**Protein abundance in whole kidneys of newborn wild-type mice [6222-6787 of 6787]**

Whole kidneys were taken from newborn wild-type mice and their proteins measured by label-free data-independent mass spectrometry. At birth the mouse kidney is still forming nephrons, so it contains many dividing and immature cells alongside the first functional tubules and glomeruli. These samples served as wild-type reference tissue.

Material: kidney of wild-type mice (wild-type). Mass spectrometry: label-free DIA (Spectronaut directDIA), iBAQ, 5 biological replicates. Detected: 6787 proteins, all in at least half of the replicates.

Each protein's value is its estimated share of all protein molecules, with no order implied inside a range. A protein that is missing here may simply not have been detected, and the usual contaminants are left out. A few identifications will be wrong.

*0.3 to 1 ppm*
2610021A01Rik, RIKEN cDNA 2610021A01 gene
4933427D14Rik, RIKEN cDNA 4933427D14 gene
Abca1, Phospholipid-transporting ATPase ABCA1
Abcc5, ATP-binding cassette sub-family C member 5
Abl1, Tyrosine-protein kinase ABL1
Acacb, Acetyl-CoA carboxylase 2
Acvrl1, Activin receptor type-1-like
Adam12, Disintegrin and metalloproteinase domain-containing protein 12
Adcy4, Adenylate cyclase type 4
Add2, Beta-adducin
Adgra3, Adhesion G protein-coupled receptor A3
Aff3, AF4/FMR2 family member 3
Aggf1, Angiogenic factor with G patch and FHA domains 1
Agtr1a, Type-1 angiotensin II receptor A
Ahnak2, AHNAK nucleoprotein 2
Ankrd27, Ankyrin repeat domain-containing protein 27
Aox3, Aldehyde oxidase 3
Ap4m1, AP-4 complex subunit mu-1
Apcdd1, Protein APCDD1
Arhgef4, Rho guanine nucleotide exchange factor (GEF) 4
Armc5, Armadillo repeat-containing protein 5
Arnt2, Aryl hydrocarbon receptor nuclear translocator 2
Arsg, Arylsulfatase G
Asnsd1, Asparagine synthetase domain-containing protein 1
Aste1, Single-strand DNA endonuclease ASTE1
Atp2a1, Sarcoplasmic/endoplasmic reticulum calcium ATPase 1
Atrn, Attractin
Aurka, Aurora kinase A
Bach2, Transcription regulator protein BACH2
Bard1, BRCA1-associated RING domain protein 1
Bbs4, BBSome complex member BBS4
BC034090, cDNA sequence BC034090
Bcl2l12, BCL2-like 12 (proline rich)
Bcor, BCL-6 corepressor
Bcorl1, BCL-6 corepressor-like protein 1
Bdp1, Transcription factor TFIIIB component B'' homolog
Bhmt, Betaine--homocysteine S-methyltransferase 1
Bltp1, Bridge-like lipid transfer protein family member 1
Bmp7, Bone morphogenetic protein 7
Bora, Protein aurora borealis
Btbd9, BTB/POZ domain-containing protein 9
Btnl9, Butyrophilin-like protein 9
Casr, Extracellular calcium-sensing receptor
Casz1, Castor zinc finger 1
Ccnl1, Cyclin-L1
Cdca7, Cell division cycle-associated protein 7
Cdk16, Cyclin-dependent kinase 16
Cdk5rap1, Mitochondrial tRNA methylthiotransferase CDK5RAP1
Cenpf, Centromere protein F
Cenpi, Centromere protein I
Cep192, Centrosomal protein 192
Cep63, Centrosomal protein 63
Chia, Acidic mammalian chitinase
Chst11, Carbohydrate sulfotransferase 11
Chst2, Carbohydrate sulfotransferase 2
Cldn1, Claudin-1
Clk1, Dual specificity protein kinase CLK1
Clk4, Dual specificity protein kinase CLK4
Cmss1, Protein CMSS1
Cmtm4, CKLF-like MARVEL transmembrane domain-containing protein 4
Cntln, Centlein
Coa8, Cytochrome c oxidase assembly factor 8
Col11a2, Collagen alpha-2(XI) chain
Cpa2, Carboxypeptidase A2
Cpt1c, Palmitoyl thioesterase CPT1C
Csgalnact2, Chondroitin sulfate N-acetylgalactosaminyltransferase 2
Cybb, NADPH oxidase 2
Cyp4f13, Cytochrome P450 CYP4F13
Daglb, Diacylglycerol lipase-beta
Dcbld2, Discoidin, CUB and LCCL domain-containing protein 2
Ddn, Dendrin
Ddr2, Discoidin domain-containing receptor 2
Dgke, Diacylglycerol kinase epsilon
Dgkq, Diacylglycerol kinase theta
Dhx58, ATP-dependent RNA helicase DHX58
Dipk1a, Divergent protein kinase domain 1A
Dipk1b, Divergent protein kinase domain 1B
Dlc1, Deleted in liver cancer 1
Dna2, DNA replication ATP-dependent helicase/nuclease DNA2
Dnajc30, DnaJ homolog subfamily C member 30, mitochondrial
Dnajc6, Auxilin
Dot1l, Histone-lysine N-methyltransferase, H3 lysine-79 specific
Dpp6, Dipeptidylpeptidase 6
Dyrk2, Dual specificity tyrosine-phosphorylation-regulated kinase 2
E2f8, Transcription factor E2F8
Eepd1, Endonuclease/exonuclease/phosphatase family domain-containing protein 1
Elovl6, Very long chain fatty acid elongase 6
Entpd2, Ectonucleoside triphosphate diphosphohydrolase 2
Ercc6, DNA excision repair protein ERCC-6
Espl1, Separin
F2rl1, Proteinase-activated receptor 2
Fam13b, Protein FAM13B
Fam234b, Protein FAM234B
Fam53c, Protein FAM53C
Fanca, Fanconi anemia group A protein homolog
Fastkd1, FAST kinase domain-containing protein 1, mitochondrial
Fbxl4, F-box/LRR-repeat protein 4
Fbxl8, F-box/LRR-repeat protein 8
Fbxw17, F-box and WD-40 domain protein 17
Fem1c, Protein fem-1 homolog C
Fgd3, FYVE, RhoGEF and PH domain containing 3
Fgd6, FYVE, RhoGEF and PH domain-containing protein 6
Fibin, Fin bud initiation factor homolog
Firrm, FIGNL1-interacting regulator of recombination and mitosis
Flcn, Folliculin
Flrt3, Leucine-rich repeat transmembrane protein FLRT3
Foxo3, Forkhead box protein O3
Foxred2, FAD-dependent oxidoreductase domain-containing protein 2
Gbp3, Guanylate-binding protein 3
Gda, Guanine deaminase
Gen1, Flap endonuclease GEN homolog 1
Ghdc, GH3 domain-containing protein
Gimap6, GTPase IMAP family member 6
Gmcl1, Germ cell-less protein-like 1
Gmip, GEM-interacting protein
Gnptab, N-acetylglucosamine-1-phosphotransferase subunits alpha/beta
Gpx6, Glutathione peroxidase 6
Gramd1a, Protein Aster-A
Grhl2, Grainyhead-like protein 2 homolog
Gse1, Genetic suppressor element 1
Gstcd, Glutathione S-transferase C-terminal domain-containing protein
Heg1, Heart development protein with EGF-like domains 1
Hid1, Protein HID1
Hivep2, Transcription factor HIVEP2
Hmgcr, 3-hydroxy-3-methylglutaryl-coenzyme A reductase
Hmmr, Hyaluronan mediated motility receptor
Hrob, Homologous recombination OB-fold protein
Hycc2, Hyccin 2
Ice2, Little elongation complex subunit 2
Ikzf5, Zinc finger protein Pegasus
Il16, Pro-interleukin-16
Inpp5d, Phosphatidylinositol 3,4,5-trisphosphate 5-phosphatase 1
Inpp5k, Inositol polyphosphate 5-phosphatase K
Jak2, Tyrosine-protein kinase JAK2
Jtb, Protein JTB
Jund, Transcription factor JunD
Kcp, Kielin/chordin-like protein
Kdm7a, Lysine-specific demethylase 7A
Kit, Mast/stem cell growth factor receptor Kit
Klf12, Krueppel-like factor 12
Klf16, Krueppel-like factor 16
Klhl11, Kelch-like protein 11
Klhl7, Kelch-like protein 7
Kmt5b, Histone-lysine N-methyltransferase KMT5B
L3mbtl2, Lethal(3)malignant brain tumor-like protein 2
Lama3, Laminin subunit alpha-3
Lca5, Leber congenital amaurosis 5 (human)
Lipt1, Lipoyl amidotransferase LIPT1, mitochondrial
Loxl3, Lysyl oxidase homolog 3
Lpl, Lipoprotein lipase
Lrrc25, Leucine-rich repeat-containing protein 25
Lrrc32, Transforming growth factor beta activator LRRC32
Lrrc75a, Leucine-rich repeat-containing protein 75A
Ltbp3, Latent-transforming growth factor beta-binding protein 3
Lysmd1, LysM and putative peptidoglycan-binding domain-containing protein 1
Maml1, Mastermind-like protein 1
Map3k15, Mitogen-activated protein kinase kinase kinase 15
Masp2, Mannan-binding lectin serine protease 2
Mast4, Microtubule-associated serine/threonine-protein kinase 4
Mcm8, DNA helicase MCM8
Med7, Mediator of RNA polymerase II transcription subunit 7
Mertk, Tyrosine-protein kinase Mer
Metap1d, Methionine aminopeptidase 1D, mitochondrial
Mex3c, RNA-binding E3 ubiquitin-protein ligase MEX3C
Mib1, E3 ubiquitin-protein ligase MIB1
Mier2, Mesoderm induction early response protein 2
Mknk1, MAP kinase-interacting serine/threonine kinase 1
Mmp9, Matrix metalloproteinase-9
Moxd1, DBH-like monooxygenase protein 1
Mrnip, MRN complex-interacting protein
Msantd3, Myb/SANT-like DNA-binding domain-containing protein 3
Mtrf1, Peptide chain release factor 1, mitochondrial
Mtrf1l, Peptide chain release factor 1-like, mitochondrial
Mttp, Microsomal triglyceride transfer protein large subunit
Mysm1, Deubiquitinase MYSM1
N4bp3, NEDD4-binding protein 3
Nabp1, SOSS complex subunit B2
Nacad, NAC-alpha domain-containing protein 1
Narf, Nuclear prelamin A recognition factor
Nbeal1, Neurobeachin like 1
Ncf4, Neutrophil cytosol factor 4
Nckap5l, Nck-associated protein 5-like
Ncoa4, Nuclear receptor coactivator 4
Nefl, Neurofilament light polypeptide
Nhp2, H/ACA ribonucleoprotein complex subunit 2
Nopchap1, NOP protein chaperone 1
Notch3, Neurogenic locus notch homolog protein 3
Notch4, Neurogenic locus notch homolog protein 4
Npat, Protein NPAT
Npc1, NPC intracellular cholesterol transporter 1
Nrbp2, Nuclear receptor-binding protein 2
Nrk, Nik related kinase
Nt5dc3, 5'-nucleotidase domain-containing protein 3
Olfml2a, Olfactomedin-like protein 2A
Olfml2b, Olfactomedin-like protein 2B
Oscp1, Protein OSCP1
Otud3, OTU domain-containing protein 3
Pacrgl, PACRG-like protein
Papolg, Poly(A) polymerase gamma
Parp10, Protein mono-ADP-ribosyltransferase PARP10
Pcdhb14, Protocadherin beta-14
Pcnx3, Pecanex-like protein 3
Pde4d, Phosphodiesterase
Pdss1, All trans-polyprenyl-diphosphate synthase PDSS1
Phactr1, Phosphatase and actin regulator 1
Pheta1, Sesquipedalian-1
Pik3cb, Phosphatidylinositol 4,5-bisphosphate 3-kinase catalytic subunit beta isoform
Pimreg, Protein PIMREG
Pkhd1, Fibrocystin
Plekhd1, Pleckstrin homology domain-containing family D member 1
Plekhh2, Pleckstrin homology domain-containing family H member 2
Plekhm1, Pleckstrin homology domain-containing family M member 1
Plpp1, Phospholipid phosphatase 1
Pnma8b, PNMA family member 8B
Pnmt, Phenylethanolamine N-methyltransferase
Pnpla7, Patatin-like phospholipase domain-containing protein 7
Poc5, Centrosomal protein POC5
Polm, DNA-directed DNA/RNA polymerase mu
Pomt2, Protein O-mannosyl-transferase 2
Ppip5k1, Inositol hexakisphosphate and diphosphoinositol-pentakisphosphate kinase 1
Ppp1r37, Protein phosphatase 1 regulatory subunit 37
Prdm15, PR domain zinc finger protein 15
Prex2, Phosphatidylinositol 3,4,5-trisphosphate-dependent Rac exchanger 2 protein
Prkcq, Protein kinase C theta type
Prox1, Prospero homeobox protein 1
Prr14, Proline-rich protein 14
Ptp4a3, Protein tyrosine phosphatase type IVA 3
Ptpn4, Tyrosine-protein phosphatase non-receptor type 4
Q8C4P0, Uncharacterized protein KIAA1958 homolog
Q9CRW3, UPF0538 protein C2orf76 homolog
Rab11fip4, Rab11 family-interacting protein 4
Ranbp3l, Ran-binding protein 3-like
Rasa4, Ras GTPase-activating protein 4
Rassf2, Ras association domain-containing protein 2
Rassf3, Ras association domain-containing protein 3
Rbm12b1, RNA-binding protein 12B-A
Reln, Reelin
Rpusd1, RNA pseudouridylate synthase domain-containing protein 1
Rrn3, RNA polymerase I-specific transcription initiation factor RRN3
Rttn, Rotatin
Rwdd2b, RWD domain-containing protein 2B
Rxylt1, Ribitol-5-phosphate xylosyltransferase 1
Scarf2, Scavenger receptor class F member 2
Sclt1, Sodium channel and clathrin linker 1
Sema3f, Semaphorin-3F
Sema3g, Semaphorin-3G
Sema7a, Semaphorin-7A
Sesn2, Sestrin-2
Setd5, Histone-lysine N-methyltransferase SETD5
Sfmbt1, Scm-like with four MBT domains protein 1
Sgo2a, Shugoshin 2A
Slc18a1, Chromaffin granule amine transporter
Slc19a1, Reduced folate transporter
Slc20a2, Sodium-dependent phosphate transporter 2
Slc26a6, Solute carrier family 26 member 6
Slc2a13, Proton myo-inositol cotransporter
Slc5a3, Sodium/myo-inositol cotransporter
Slit3, Slit homolog 3 protein
Sox5, Transcription factor SOX-5
Spdl1, Protein Spindly
Spg11, Spatacsin
Spred1, Sprouty-related, EVH1 domain-containing protein 1
Spty2d1, Protein SPT2 homolog
St7, Suppressor of tumorigenicity 7 protein
Stab2, Stabilin-2
Stap2, Signal-transducing adaptor protein 2
Steap1, STEAP1 protein
Steap4, Metalloreductase STEAP4
Stox2, Storkhead-box protein 2
Sulf2, Extracellular sulfatase Sulf-2
Svep1, Sushi, von Willebrand factor type A, EGF and pentraxin domain-containing protein 1
Swsap1, ATPase SWSAP1
Syn2, Synapsin-2
Taf1c, TATA box-binding protein-associated factor RNA polymerase I subunit C
Tbc1d2, TBC1 domain family member 2A
Tcp11l2, T-complex protein 11-like protein 2
Tecpr2, Tectonin beta-propeller repeat containing 2
Tle4, Transducin-like enhancer protein 4
Tmco3, Transmembrane and coiled-coil domain-containing protein 3
Tmed3, Transmembrane emp24 domain-containing protein 3
Tmtc4, Protein O-mannosyl-transferase TMTC4
Tnfaip8l1, Tumor necrosis factor alpha-induced protein 8-like protein 1
Tnrc18, Trinucleotide repeat-containing gene 18 protein
Trak2, Trafficking protein, kinesin binding 2
Trerf1, Transcriptional-regulating factor 1
Trim13, E3 ubiquitin-protein ligase TRIM13
Trim29, Tripartite motif-containing protein 29
Trit1, tRNA dimethylallyltransferase
Trmt44, Probable tRNA (uracil-O(2)-)-methyltransferase
Trpc4ap, Short transient receptor potential channel 4-associated protein
Tspyl1, Testis-specific Y-encoded-like protein 1
Ttc12, Tetratricopeptide repeat protein 12
Ttc17, Tetratricopeptide repeat protein 17
Tubgcp5, Gamma-tubulin complex component 5
Txlnb, Beta-taxilin
Tyro3, Tyrosine-protein kinase receptor TYRO3
Ubn2, Ubinuclein-2
Unc13b, Unc-13 homolog B
Usp42, Ubiquitin carboxyl-terminal hydrolase 42
Usp54, Ubiquitin carboxyl-terminal hydrolase 54
Uvrag, UV radiation resistance-associated protein
Vps13b, Intermembrane lipid transfer protein VPS13B
Vps54, Vacuolar protein sorting-associated protein 54
Was, Actin nucleation-promoting factor WAS
Wrap73, WD repeat-containing protein WRAP73
Xdh, Xanthine dehydrogenase/oxidase
Zbed4, Zinc finger BED domain-containing protein 4
Zbtb1, Zinc finger and BTB domain-containing protein 1
Zbtb5, Zinc finger and BTB domain-containing protein 5
Zbtb9, Zinc finger and BTB domain-containing protein 9
Zcrb1, Zinc finger CCHC-type and RNA-binding motif-containing protein 1
Zdhhc8, Palmitoyltransferase ZDHHC8
Zfc3h1, Zinc finger, C3H1-type containing
Zfp105, Zinc finger protein 105
Zfp185, Zinc finger protein 185
Zfp217, Zinc finger protein 217
Zfp26, Zinc finger protein 26
Zfp280b, Zinc finger protein 280B
Zfp395, Zinc finger protein 395
Zfp763, Zinc finger protein 763
Zfp9, Zinc finger protein 9
Zfx, Zinc finger X-chromosomal protein
Zfyve19, Abscission/NoCut checkpoint regulator
Zfyve27, Protrudin
Zmiz2, Zinc finger MIZ domain-containing protein 2
Znf131, Zinc finger protein 131
Znf146, Zinc finger protein OZF
Znf263, Zinc finger protein 263
Znf451, E3 SUMO-protein ligase ZNF451
Znf48, Zinc finger protein 48
Znf507, Zinc finger protein 507
Znf568, Zinc finger protein 568
Zranb3, DNA annealing helicase and endonuclease ZRANB3
Zrsr2, Zinc finger (CCCH type), RNA binding motif and serine/arginine rich 2

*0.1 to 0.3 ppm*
Aagab, Alpha- and gamma-adaptin-binding protein p34
Actn3, Alpha-actinin-3
Adam22, Disintegrin and metalloproteinase domain-containing protein 22
Adgrl4, Adhesion G protein-coupled receptor L4
Adnp2, Activity-dependent neuroprotector homeobox protein 2
Alg6, Dolichyl pyrophosphate Man9GlcNAc2 alpha-1,3-glucosyltransferase
Alms1, ALMS1, centrosome and basal body associated
Ankrd12, Ankyrin repeat domain 12
Ankrd33b, Ankyrin repeat domain-containing protein 33B
Arfgef3, Brefeldin A-inhibited guanine nucleotide-exchange protein 3
Arhgap11a, Rho GTPase-activating protein 11A
Arhgap6, Rho GTPase-activating protein 6
Arl13b, ADP-ribosylation factor-like protein 13B
Asb7, Ankyrin repeat and SOCS box protein 7
Atg13, Autophagy-related protein 13
Atp13a3, Polyamine-transporting ATPase 13A3
B3galnt1, UDP-GalNAc:beta-1,3-N-acetylgalactosaminyltransferase 1
Bach1, Transcription regulator protein BACH1
Bcar3, Breast cancer anti-estrogen resistance protein 3 homolog
Brca1, Breast cancer type 1 susceptibility protein homolog
Cables2, CDK5 and ABL1 enzyme substrate 2
Capn15, Calpain 15
Ccdc15, Coiled-coil domain-containing protein 15
Ccser1, Serine-rich coiled-coil domain-containing protein 1
Cdon, Cell adhesion molecule-related/down-regulated by oncogenes
Cep120, Centrosomal protein of 120 kDa
Cep78, Centrosomal protein of 78 kDa
Cep83, Centrosomal protein of 83 kDa
Chd9, Chromodomain-helicase-DNA-binding protein 9
Cnbp, CCHC-type zinc finger nucleic acid binding protein
Cnnm4, Metal transporter CNNM4
Cntn1, Contactin-1
Cpap, Centrosomal P4.1-associated protein
Creb3l2, Cyclic AMP-responsive element-binding protein 3-like protein 2
Depdc5, GATOR1 complex protein DEPDC5
Dhx32, Putative pre-mRNA-splicing factor ATP-dependent RNA helicase DHX32
Dixdc1, Dixin
Dnajc14, DnaJ homolog subfamily C member 14
Dock10, Dedicator of cytokinesis protein 10
Dus2, tRNA-dihydrouridine(20) synthase [NAD(P)+]-like
Efcab7, EF-hand calcium-binding domain-containing protein 7
Efr3b, Protein EFR3 homolog B
Elf3, ETS-related transcription factor Elf-3
Entpd7, Ectonucleoside triphosphate diphosphohydrolase 7
Epb41l4a, Band 4.1-like protein 4A
Erbb4, Receptor tyrosine-protein kinase erbB-4
Ern1, Serine/threonine-protein kinase/endoribonuclease IRE1
Evc2, Limbin
Eya2, Protein phosphatase EYA2
Fam83g, Protein FAM83G
Fancl, E3 ubiquitin-protein ligase FANCL
Fbxl3, F-box/LRR-repeat protein 3
Fbxo5, F-box only protein 5
Fbxw5, F-box/WD repeat-containing protein 5
Fcrl2, Fc receptor-like S, scavenger receptor
Fhip1a, FHF complex subunit HOOK-interacting protein 1A
Fmo4, Dimethylaniline monooxygenase [N-oxide-forming] 4
Fnip1, Folliculin-interacting protein 1
Fzd3, Frizzled-3
Galnt17, Polypeptide N-acetylgalactosaminyltransferase 17
Gas2l1, GAS2-like protein 1
Ggt7, Glutathione hydrolase 7
Gli3, Transcriptional activator GLI3
Gm12250, Interferon-gamma-inducible GTPase 10
Gria4, Glutamate receptor 4
Gtf2ird2, General transcription factor II-I repeat domain-containing protein 2
Hemk1, MTRF1L release factor glutamine methyltransferase
Ifi203, Interferon-activable protein 203
Ifi44, Interferon-induced protein 44
Inpp5j, Phosphatidylinositol 4,5-bisphosphate 5-phosphatase A
Ivl, Involucrin
Kctd7, BTB/POZ domain-containing protein KCTD7
Kiz, Centrosomal protein kizuna
Klhl20, Kelch-like protein 20
Kmt2e, Inactive histone-lysine N-methyltransferase 2E
Knl1, Outer kinetochore KNL1 complex subunit KNL1
Lcor, Ligand dependent nuclear receptor corepressor
Lrfn4, Leucine-rich repeat and fibronectin type-III domain-containing protein 4
Mcm9, DNA helicase MCM9
Megf8, Multiple epidermal growth factor-like domains protein 8
Mmp15, Matrix metalloproteinase-15
Mtmr14, Phosphatidylinositol-3,5-bisphosphate 3-phosphatase MTMR14
Mtnap1, Mitochondrial nucleoid-associated protein 1
Myo1g, Unconventional myosin-Ig
Neil3, Endonuclease 8-like 3
Neu3, Sialidase-3
Nin, Ninein
Nrip1, Nuclear receptor-interacting protein 1
Ophn1, Oligophrenin-1
Pappa2, Pappalysin 2
Pcdh17, Protocadherin 17
Pcdh18, Protocadherin 18
Pdzd2, PDZ domain containing 2
Pdzrn3, E3 ubiquitin-protein ligase PDZRN3
Peg12, FRAT3
Phf20, PHD finger protein 20
Q3TEI4, Uncharacterized protein C15orf39 homolog
Rbbp8nl, RBBP8 N-terminal like
Recql5, ATP-dependent DNA helicase Q5
Rfng, Beta-1,3-N-acetylglucosaminyltransferase radical fringe
Rfx7, DNA-binding protein RFX7
Rhbdf2, Inactive rhomboid protein 2
Rpgrip1l, Protein fantom
Rtl1, Retrotransposon-like protein 1
S100b, Protein S100-B
Sap30, Histone deacetylase complex subunit SAP30
Scnn1b, Epithelial sodium channel subunit beta
Serinc1, Serine incorporator 1
Setbp1, SET-binding protein
Sh3bp5l, SH3 domain-binding protein 5-like
Sik1, Serine/threonine-protein kinase SIK1
Sim1, Single-minded homolog 1
Simc1, SUMO-interacting motif-containing protein 1
Slc23a2, Solute carrier family 23 member 2
Slc28a1, Sodium/nucleoside cotransporter 1
Slc41a1, Solute carrier family 41 member 1
Slco4c1, Solute carrier organic anion transporter family member 4C1
Snai1, Zinc finger protein SNAI1
Socs6, Suppressor of cytokine signaling 6
Stard3, StAR-related lipid transfer protein 3
Stk35, Serine/threonine-protein kinase 35
Stx1b, Syntaxin-1B
Tab3, TGF-beta-activated kinase 1 and MAP3K7-binding protein 3
Tbc1d31, TBC1 domain family member 31
Tbc1d32, Protein broad-minded
Tbc1d9, TBC1 domain family member 9
Tep1, Telomerase protein component 1
Tesk1, Dual specificity testis-specific protein kinase 1
Tex2, Testis-expressed protein 2
Thnsl1, Threonine synthase-like 1
Tnks, Poly [ADP-ribose] polymerase tankyrase-1
Tnn, Tenascin N
Traf5, TNF receptor-associated factor 5
Trim7, RING-type E3 ubiquitin transferase
Ttf1, Transcription termination factor 1
Tubal3, Tubulin alpha chain-like 3
Twnk, Twinkle mtDNA helicase
Unc5b, Netrin receptor UNC5B
Unkl, Putative E3 ubiquitin-protein ligase UNKL
Upb1, Beta-ureidopropionase
Wdr20, WD repeat domain 20
Wee1, Wee1-like protein kinase
Yae1d1, Yae1 domain containing 1
Zbtb22, Zinc finger and BTB domain-containing protein 22
Zbtb34, Zinc finger and BTB domain containing 34
Zc3h3, Zinc finger CCCH domain-containing protein 3
Zfp266, Zinc finger protein 266
Zfp407, Zinc finger protein 407
Zfp64, Zinc finger protein 64
Zfp827, Zinc finger protein 827
Zfp84, Zinc finger protein 84
Zfp866, Zinc finger protein 866
Znf260, Zinc finger protein 260
Znf503, Zinc finger protein 503
Znf639, Zinc finger protein 639
Znf704, Zinc finger protein 704

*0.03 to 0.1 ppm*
Aass, Alpha-aminoadipic semialdehyde synthase, mitochondrial
Abca13, ATP-binding cassette sub-family A member 13
Adgrg6, Adhesion G protein-coupled receptor G6
Ajuba, LIM domain-containing protein ajuba
Bend5, BEN domain-containing protein 5
Brca2, Breast cancer type 2 susceptibility protein homolog
Ccdc120, Coiled-coil domain-containing protein 120
Ccser2, Serine-rich coiled-coil domain-containing protein 2
Cecr2, Chromatin remodeling regulator CECR2
Cep162, Centrosomal protein of 162 kDa
Cep164, Centrosomal protein 164
Chat, Choline acetyltransferase
Chn2, Chimaerin
Cyp2u1, Cytochrome P450 2U1
Cyp4a12b, Cytochrome P450 4A12B
Dock2, Dedicator of cytokinesis protein 2
Efcab6, EF-hand calcium-binding domain-containing protein 6
Ell2, RNA polymerase II elongation factor ELL2
Errfi1, ERBB receptor feedback inhibitor 1
F5, Coagulation factor V
Foxn3, Forkhead box protein N3
Foxo4, Forkhead box protein O4
Ildr1, Immunoglobulin-like domain-containing receptor 1
Intu, Protein inturned
Irx1, Iroquois-class homeodomain protein IRX-1
Katnbl1, KATNB1-like protein 1
Kdm4c, Lysine-specific demethylase 4C
Lepr, Leptin receptor
Lrp5, Low-density lipoprotein receptor-related protein 5
Mfsd6, Major facilitator superfamily domain containing 6
Mtmr4, Phosphatidylinositol-3,5-bisphosphate 3-phosphatase MTMR4
Myh7, Myosin-7
Ndst2, Bifunctional heparan sulfate N-deacetylase/N-sulfotransferase 2
Nphp4, Nephrocystin-4
Pcdhga4, Protocadherin gamma-A4
Pcolce2, Procollagen C-endopeptidase enhancer 2
Phlpp1, PH domain leucine-rich repeat-containing protein phosphatase 1
Pik3c2b, Phosphatidylinositol-4-phosphate 3-kinase catalytic subunit type 2 beta
Plxna4, Plexin-A4
Prr14l, Proline rich 14-like
Rapgef5, Rap guanine nucleotide exchange factor 5
Rara, Retinoic acid receptor alpha
Serac1, Protein SERAC1
Slc4a8, Electroneutral sodium bicarbonate exchanger 1
Slc5a11, Sodium/myo-inositol cotransporter 2
Slco1a6, Solute carrier organic anion transporter family member 1A6
Sobp, Sine oculis-binding protein homolog
Srebf2, Sterol regulatory element-binding protein 2
Ticrr, Treslin
Tpst2, Protein-tyrosine sulfotransferase
Usp20, Ubiquitin carboxyl-terminal hydrolase 20
Usp32, Ubiquitin carboxyl-terminal hydrolase 32
Wdr41, WD repeat-containing protein 41
Zbtb40, Zinc finger and BTB domain containing 40
Zfp87, Zinc finger protein 87
Zfp90, Zinc finger protein 90
Zfta, Zinc finger translocation-associated protein
Znf354c, Zinc finger protein 354C
Znf518a, Zinc finger protein 518A

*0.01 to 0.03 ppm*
Bahcc1, BAH and coiled-coil domain-containing protein 1
Col6a4, Collagen alpha-4(VI) chain
Cracr2a, EF-hand calcium-binding domain-containing protein 4B
Cspp1, Centrosome and spindle pole associated protein 1
Dagla, Diacylglycerol lipase-alpha
Exo1, Exonuclease 1
Hecw2, E3 ubiquitin-protein ligase HECW2
Mtbp, Mdm2-binding protein
Plekhh1, Pleckstrin homology domain-containing family H member 1
Plxna3, Plexin-A3
Rbm20, RNA-binding protein 20
Rev3l, DNA polymerase zeta catalytic subunit

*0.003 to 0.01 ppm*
Aplp1, Amyloid beta precursor like protein 1
Card6, Caspase recruitment domain family, member 6
Cep350, Centrosome-associated protein 350

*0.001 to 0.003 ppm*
Myh4, Myosin-4

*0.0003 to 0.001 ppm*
Sox4, Transcription factor SOX-4